psidin, Phagocyte signaling-impaired protein, Drosophila melanogaster

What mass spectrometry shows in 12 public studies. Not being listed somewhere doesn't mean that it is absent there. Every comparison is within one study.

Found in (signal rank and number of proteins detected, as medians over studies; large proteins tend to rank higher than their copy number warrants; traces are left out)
- S2R+ cells | no. 860 of 4200 (1 study)
- testis | no. 1100 of 5700 (1 study)
- preblastoderm embryo extract | no. 750 of 2500 (1 study)
- embryo | no. 960 of 1600 (1 study)
- midgut | no. 1200 of 1900 (2 studies, 790 to 1600)
- flight muscle | no. 1400 of 2200 (1 study)
- whole body | no. 2000 of 4900 (2 studies, 1700 to 2400)
- prepupa | no. 2700 of 6900 (1 study)
- head | no. 2800 of 5800 (2 studies)

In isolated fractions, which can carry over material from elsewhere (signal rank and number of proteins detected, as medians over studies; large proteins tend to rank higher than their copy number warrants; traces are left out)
- L2-4 cells, chromatin | no. 830 of 3400 (1 study)